Equus caballus CFH, Sushi domain-containing protein

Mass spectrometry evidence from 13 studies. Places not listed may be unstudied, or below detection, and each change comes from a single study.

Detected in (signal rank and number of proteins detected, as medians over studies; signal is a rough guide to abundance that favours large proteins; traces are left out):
synovial fluid: no. 16 of 420 (2 studies, 8 to 25)
superficial digital flexor tendon: no. 150 of 4600 (1 study)
deep digital flexor tendon: no. 160 of 3900 (1 study)
common digital extensor tendon: no. 210 of 3800 (1 study)
blood plasma: no. 44 of 110 (2 studies, 34 to 53)
articular cartilage: no. 240 of 3000 (1 study)
dental pulp: no. 140 of 880 (1 study)
peritoneal fluid: no. 68 of 100 (1 study)
left atrium: no. 590 of 3100 (3 studies, 450 to 1100)
right atrium: no. 770 of 3900 (2 studies, 530 to 1000)
endometrium: no. 740 of 2000 (1 study)
right ventricle: no. 1300 of 4600 (1 study)
left ventricle: no. 1300 of 3600 (2 studies, 1100 to 1500)

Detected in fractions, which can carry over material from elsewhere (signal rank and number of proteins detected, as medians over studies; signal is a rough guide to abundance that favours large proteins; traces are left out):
synovial fluid, depleted of abundant proteins: no. 10 of 280 (1 study)
blood plasma, depleted of abundant proteins: no. 44 of 930 (1 study)

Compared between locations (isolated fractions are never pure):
superficial digital flexor tendon vs common digital extensor tendon [Equus caballus]: 1.7× higher (n=19)